Title: Uncharacterized pyrophosphatase/phosphodiesterase C725.05c (SPBC725.05c) in Schizosaccharomyces pombe

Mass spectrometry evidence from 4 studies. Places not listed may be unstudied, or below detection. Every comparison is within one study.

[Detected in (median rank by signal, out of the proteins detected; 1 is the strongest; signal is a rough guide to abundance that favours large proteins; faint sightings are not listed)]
  cultured cells [no. 1700 of 3000 (2 studies, 1200 to 2200)]

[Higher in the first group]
  phosphate-free medium for 4 h vs before starvation, in Schizosaccharomyces pombe whole-cell lysates: 1.8×
  phosphate-free medium for 8 h vs before starvation, in Schizosaccharomyces pombe whole-cell lysates: 3.4×
  phosphate-free medium for 12 h vs before starvation, in Schizosaccharomyces pombe whole-cell lysates: 4.6×
  phosphate-free medium for 24 h vs before starvation, in Schizosaccharomyces pombe whole-cell lysates: 5.5×
  phosphate starvation for 12 h vs phosphate-replete medium, in culture medium of Schizosaccharomyces pombe cells grown in defined synthetic medium for 12 h: 3.6× (n=3)